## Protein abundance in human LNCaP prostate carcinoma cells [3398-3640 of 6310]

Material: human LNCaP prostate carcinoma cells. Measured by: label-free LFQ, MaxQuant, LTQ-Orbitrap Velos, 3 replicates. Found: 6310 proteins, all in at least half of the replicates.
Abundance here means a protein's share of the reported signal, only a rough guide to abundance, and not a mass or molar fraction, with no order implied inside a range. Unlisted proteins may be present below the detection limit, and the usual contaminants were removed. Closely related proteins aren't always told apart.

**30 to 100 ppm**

| gene | protein |
| --- | --- |
| ABRAXAS2 | BRISC complex subunit Abraxas 2 |
| ACOT8 | Acyl-coenzyme A thioesterase 8 |
| ADD1 | Alpha-adducin |
| ANKS1A | Ankyrin repeat and SAM domain-containing protein 1A |
| ARFGAP2 | ADP-ribosylation factor GTPase-activating protein 2 |
| ARHGAP35 | Rho GTPase-activating protein 35 |
| ARHGEF12 | Rho guanine nucleotide exchange factor 12 |
| ARIH2 | E3 ubiquitin-protein ligase ARIH2 |
| ATP5F1E/ATP5F1EP2 | ATP synthase F(1) complex subunit epsilon, mitochondrial |
| B3GAT3 | Galactosylgalactosylxylosylprotein 3-beta-glucuronosyltransferase 3 |
| BABAM2 | BRISC and BRCA1-A complex member 2 |
| BLM | RecQ-like DNA helicase BLM |
| BLTP2 | Bridge-like lipid transfer protein family member 2 |
| BRAF | Serine/threonine-protein kinase B-raf |
| BRD2 | Bromodomain-containing protein 2 |
| BRD3 | Bromodomain-containing protein 3 |
| C9J8D9 |  |
| CAMSAP2 | Calmodulin-regulated spectrin-associated protein 2 |
| CASP3 | Caspase-3 |
| CC2D1B | Coiled-coil and C2 domain-containing protein 1B |
| CD46 | Membrane cofactor protein |
| CD63 | CD63 antigen |
| CDK2 | Cyclin-dependent kinase 2 |
| CENPB | Major centromere autoantigen B |
| CENPF | Centromere protein F |
| CEP170 | Centrosomal protein of 170 kDa |
| CHD8 | Chromodomain-helicase-DNA-binding protein 8 |
| CLN5 | Bis(monoacylglycero)phosphate synthase CLN5 |
| CNOT10 | CCR4-NOT transcription complex subunit 10 |
| COPS8 | COP9 signalosome complex subunit 8 |
| COQ5 | 2-methoxy-6-polyprenyl-1,4-benzoquinol methylase, mitochondrial |
| DHPS | Deoxyhypusine synthase |
| DNMT3A | DNA (cytosine-5)-methyltransferase 3A |
| DOCK1 | Dedicator of cytokinesis protein 1 |
| DOHH | Deoxyhypusine hydroxylase |
| DPCD | Protein DPCD |
| EIF4E2 | Putative uncharacterized protein EIF4E2 |
| ENAH | Protein enabled homolog |
| EXOSC6 | Exosome complex component MTR3 |
| FAM118B | Protein FAM118B |
| FN3K | Fructosamine-3-kinase |
| GAPVD1 | GTPase-activating protein and VPS9 domain-containing protein 1 |
| GGPS1 | Geranylgeranyl pyrophosphate synthase |
| GLMN | Glomulin |
| GLT8D1 | Glycosyltransferase 8 domain-containing protein 1 |
| GNAI3 | Guanine nucleotide-binding protein G(i) subunit alpha-3 |
| GPR89A/GPR89B | Golgi pH regulator A |
| HERC4 | Probable E3 ubiquitin-protein ligase HERC4 |
| HLTF | Helicase-like transcription factor |
| HMCES | Abasic site processing protein HMCES |
| HOMER1 | Homer protein homolog 1 |
| HSPA13 | Heat shock 70 kDa protein 13 |
| IMP3 | U3 small nucleolar ribonucleoprotein protein IMP3 |
| IREB2 | Iron-responsive element-binding protein 2 |
| KATNB1 | Katanin p80 WD40 repeat-containing subunit B1 |
| KDM6A | Lysine-specific demethylase 6A |
| KIF1A | Kinesin-like protein KIF1A |
| KIF23 | Kinesin-like protein KIF23 |
| LIG4 | DNA ligase 4 |
| LIMS1 | LIM and senescent cell antigen-like-containing domain protein 1 |
| LLPH | Protein LLP homolog |
| LRWD1 | Leucine-rich repeat and WD repeat-containing protein 1 |
| MAPK14 | Mitogen-activated protein kinase 14 |
| MAPKAPK2 | MAP kinase-activated protein kinase 2 |
| MAPT | Microtubule-associated protein tau |
| MED1 | Mediator of RNA polymerase II transcription subunit 1 |
| METTL1 | tRNA (guanine-N(7)-)-methyltransferase |
| Mgu | Uroporphyrinogen-III synthase |
| MICU2 | Calcium uptake protein 2, mitochondrial |
| MLLT1 | Protein ENL |
| MRPL14 | Large ribosomal subunit protein uL14m |
| MRRF | Ribosome-recycling factor, mitochondrial |
| MTIF3 | Translation initiation factor IF-3, mitochondrial |
| NCOA7 | Nuclear receptor coactivator 7 |
| NDUFA7 | NADH dehydrogenase [ubiquinone] 1 alpha subcomplex subunit 7 |
| NDUFAF5 | Arginine-hydroxylase NDUFAF5, mitochondrial |
| NFIA | Nuclear factor 1 A-type |
| NFXL1 | NF-X1-type zinc finger protein NFXL1 |
| NLRP2 | NACHT, LRR and PYD domains-containing protein 2 |
| NMT1 | Glycylpeptide N-tetradecanoyltransferase 1 |
| NOL3 | Nucleolar protein 3 |
| NOSIP | Nitric oxide synthase-interacting protein |
| NUDCD2 | NudC domain-containing protein 2 |
| NUP35 | Nucleoporin NUP35 |
| ODR4 | Protein odr-4 homolog |
| OGDHL | 2-oxoglutarate dehydrogenase-like, mitochondrial |
| ORC3 | Origin recognition complex subunit 3 |
| ORC4 | Origin recognition complex subunit 4 |
| OSGEP | tRNA N6-adenosine threonylcarbamoyltransferase |
| OTULIN | Ubiquitin thioesterase otulin |
| PAWR | PRKC apoptosis WT1 regulator protein |
| PCNX3 | Pecanex-like protein 3 |
| PEF1 | Peflin |
| PIGX | GPI alpha-1,4-mannosyltransferase I, stabilizing subunit |
| PIK3R4 | Phosphoinositide 3-kinase regulatory subunit 4 |
| PIR | Pirin |
| PLCG1 | 1-phosphatidylinositol 4,5-bisphosphate phosphodiesterase gamma-1 |
| PML | Protein PML |
| POLR2G | DNA-directed RNA polymerase II subunit RPB7 |
| POLR3C | DNA-directed RNA polymerase III subunit RPC3 |
| POLRMT | DNA-directed RNA polymerase, mitochondrial |
| PPP2R1B | Serine/threonine-protein phosphatase 2A 65 kDa regulatory subunit A beta isoform |
| PPP2R5C | Serine/threonine-protein phosphatase 2A 56 kDa regulatory subunit gamma isoform |
| PSMG4 | Proteasome assembly chaperone 4 |
| RAB12 | Ras-related protein Rab-12 |
| RAB24 | Ras-related protein Rab-24 |
| RAB9A | Ras-related protein Rab-9A |
| RABL3 | Rab-like protein 3 |
| RAI1 | Retinoic acid-induced protein 1 |
| RAP1A | Ras-related protein Rap-1A |
| RAP2B | Ras-related protein Rap-2b |
| RARS2 | Probable arginine--tRNA ligase, mitochondrial |
| RHOG | Rho-related GTP-binding protein RhoG |
| RHPN2 | Rhophilin-2 |
| RIF1 | Telomere-associated protein RIF1 |
| RLIG1 | RNA ligase 1 |
| RSBN1 | Lysine-specific demethylase 9 |
| SAFB2 | Scaffold attachment factor B2 |
| SAP18 | Histone deacetylase complex subunit SAP18 |
| SBNO1 | Protein strawberry notch homolog 1 |
| SCAMP2 | Secretory carrier-associated membrane protein 2 |
| SCFD2 | Sec1 family domain-containing protein 2 |
| SCO1 | Protein SCO1 homolog, mitochondrial |
| SCRN3 | Secernin-3 |
| SEPHS2 | Selenide, water dikinase 2 |
| SLC25A21 | Mitochondrial 2-oxodicarboxylate carrier |
| SLFN5 | Schlafen family member 5 |
| SLMAP | Sarcolemmal membrane-associated protein |
| SMYD3 | Histone-lysine N-methyltransferase SMYD3 |
| SNX4 | Sorting nexin-4 |
| SP100 | Nuclear autoantigen Sp-100 |
| SRCAP | Helicase SRCAP |
| SRP19 | Signal recognition particle 19 kDa protein |
| STX17 | Syntaxin-17 |
| SUDS3 | Sin3 histone deacetylase corepressor complex component SDS3 |
| SYAP1 | Synapse-associated protein 1 |
| SYNGR2 | Synaptogyrin-2 |
| TAF6 | Transcription initiation factor TFIID subunit 6 |
| TASOR | Protein TASOR |
| TBK1 | Serine/threonine-protein kinase TBK1 |
| TEX2 | Testis-expressed protein 2 |
| TFPI | Tissue factor pathway inhibitor |
| THOC7 | THO complex subunit 7 |
| TMEM109 | Voltage-gated monoatomic cation channel TMEM109 |
| TTC21B | Tetratricopeptide repeat protein 21B |
| UBE2G1 | Ubiquitin-conjugating enzyme E2 G1 |
| UBR7 | Putative E3 ubiquitin-protein ligase UBR7 |
| USP16 | Ubiquitin carboxyl-terminal hydrolase 16 |
| USP36 | Ubiquitin carboxyl-terminal hydrolase 36 |
| USP9Y | Ubiquitin carboxyl-terminal hydrolase 9Y |
| VAMP8 | Vesicle-associated membrane protein 8 |
| VKORC1 | Vitamin K epoxide reductase complex subunit 1 |
| VPS39 | Vam6/Vps39-like protein |
| VTI1A | Vesicle transport through interaction with t-SNAREs homolog 1A |
| WDR59 | GATOR2 complex protein WDR59 |
| WFS1 | Wolframin |
| XPO6 | Exportin-6 |
| YTHDC1 | YTH domain-containing protein 1 |
| ZBTB7B | Zinc finger and BTB domain-containing protein 7B |
| ZC3H15 | Zinc finger CCCH domain-containing protein 15 |
| ZCCHC17 | Zinc finger CCHC domain-containing protein 17 |
| ZHX3 | Zinc fingers and homeoboxes protein 3 |

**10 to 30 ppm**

| gene | protein name |
| --- | --- |
| ABCB7 | Iron-sulfur clusters transporter ABCB7, mitochondrial |
| ABHD2 | Monoacylglycerol lipase ABHD2 |
| AKT2 | RAC-beta serine/threonine-protein kinase |
| ALKBH7 | Alpha-ketoglutarate-dependent dioxygenase alkB homolog 7, mitochondrial |
| ARHGAP29 | Rho GTPase-activating protein 29 |
| BID | BH3-interacting domain death agonist |
| CCDC86 | Coiled-coil domain-containing protein 86 |
| CDC123 | Translation initiation factor eIF2 assembly protein |
| CDIPT | CDP-diacylglycerol--inositol 3-phosphatidyltransferase |
| CETN2 | Centrin-2 |
| COMMD3 | COMM domain-containing protein 3 |
| CORO1C | Coronin-1C |
| CROT | Peroxisomal carnitine O-octanoyltransferase |
| CSNK1G3 | Casein kinase I isoform gamma-3 |
| CWC27 | Spliceosome-associated protein CWC27 homolog |
| CYRIB | CYFIP-related Rac1 interactor B |
| DPM3 | Dolichol-phosphate mannosyltransferase subunit 3 |
| DPYSL3 | Dihydropyrimidinase-related protein 3 |
| EED | Polycomb protein EED |
| EP400 | E1A-binding protein p400 |
| ETHE1 | Persulfide dioxygenase ETHE1, mitochondrial |
| EXOSC8 | Exosome complex component RRP43 |
| FCSK | L-fucose kinase |
| FN3KRP | Ketosamine-3-kinase |
| GEMIN4 | Gem (Nuclear organelle) associated protein 4 |
| GGA3 | ADP-ribosylation factor-binding protein GGA3 |
| GNL3L | Guanine nucleotide-binding protein-like 3-like protein |
| HINT3 | Adenosine 5'-monophosphoramidase HINT3 |
| HTT | Huntingtin |
| INTS14 | Integrator complex subunit 14 |
| KDSR | 3-ketodihydrosphingosine reductase |
| KIFAP3 | Kinesin-associated protein 3 |
| LAMTOR5 | Ragulator complex protein LAMTOR5 |
| LIAS | Lipoyl synthase, mitochondrial |
| MAGT1 | Dolichyl-diphosphooligosaccharide--protein glycosyltransferase subunit MAGT1 |
| MAP7 | Ensconsin |
| MBD2 | Methyl-CpG-binding domain protein 2 |
| MGAT5 | Alpha-1,6-mannosylglycoprotein 6-beta-N-acetylglucosaminyltransferase A |
| MIS12 | Protein MIS12 homolog |
| MORC3 | MORC family CW-type zinc finger protein 3 |
| MRPL51 | Large ribosomal subunit protein mL51 |
| MRPS18A | Large ribosomal subunit protein mL66 |
| NUDCD3 | NudC domain-containing protein 3 |
| OSBPL1A | Oxysterol-binding protein-related protein 1 |
| PANK4 | 4'-phosphopantetheine phosphatase |
| PARG | Poly(ADP-ribose) glycohydrolase |
| PAXBP1 | PAX3- and PAX7-binding protein 1 |
| PELO | Protein pelota homolog |
| PEX3 | Peroxisomal biogenesis factor 3 |
| PHAX | Phosphorylated adapter RNA export protein |
| PIK3CB | Phosphatidylinositol 4,5-bisphosphate 3-kinase catalytic subunit beta isoform |
| PIK3CD | Phosphatidylinositol 4,5-bisphosphate 3-kinase catalytic subunit delta isoform |
| PITHD1 | PITH domain-containing protein 1 |
| POLR1G | DNA-directed RNA polymerase I subunit RPA34 |
| PPP1R2/PPP1R2B | Protein phosphatase inhibitor 2 |
| PRCP | Lysosomal Pro-X carboxypeptidase |
| PRXL2B | Prostamide/prostaglandin F synthase |
| PSEN1 | Presenilin-1 |
| RAB32 | Ras-related protein Rab-32 |
| RAB4A | Ras-related protein Rab-4A |
| RBM19 | Probable RNA-binding protein 19 |
| RNF126 | E3 ubiquitin-protein ligase RNF126 |
| RNF14 | E3 ubiquitin-protein ligase RNF14 |
| RTN3 | Reticulon-3 |
| SAAL1 | Protein SAAL1 |
| SELENOT | Thioredoxin reductase-like selenoprotein T |
| SIGIRR | Single Ig IL-1-related receptor |
| SIL1 | Nucleotide exchange factor SIL1 |
| SNX9 | Sorting nexin-9 |
| TBC1D10A | TBC1 domain family member 10A |
| TFB1M | Dimethyladenosine transferase 1, mitochondrial |
| TMEM230 | Transmembrane protein 230 |
| TRADD | Tumor necrosis factor receptor type 1-associated DEATH domain protein |
| UBE2B | Ubiquitin-conjugating enzyme E2 B |
| UQCRQ | Cytochrome b-c1 complex subunit 8 |
| URB2 | Unhealthy ribosome biogenesis protein 2 homolog |
| VANGL1 | Vang-like protein 1 |
| VPS33A | Vacuolar protein sorting-associated protein 33A |
| VTI1B | Vesicle transport through interaction with t-SNAREs homolog 1B |
| WASL | Actin nucleation-promoting factor WASL |
| WBP4 | WW domain-binding protein 4 |